PA14_27950, Putative anti-anti-sigma factor, Pseudomonas aeruginosa

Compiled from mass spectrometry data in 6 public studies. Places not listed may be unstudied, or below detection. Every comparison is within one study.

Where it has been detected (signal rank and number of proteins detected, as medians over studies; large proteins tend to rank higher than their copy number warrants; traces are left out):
• cultured cells | #1400 of 2600 (5 studies, 1000 to 1700)

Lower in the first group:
• Pseudomonas aeruginosa PA14 liquid cultures; 3 h vs 1 h of growth: 1.8× (n=4)
• Pseudomonas aeruginosa PA14 liquid cultures; 6 h vs 1 h of growth: 1.8× (n=4)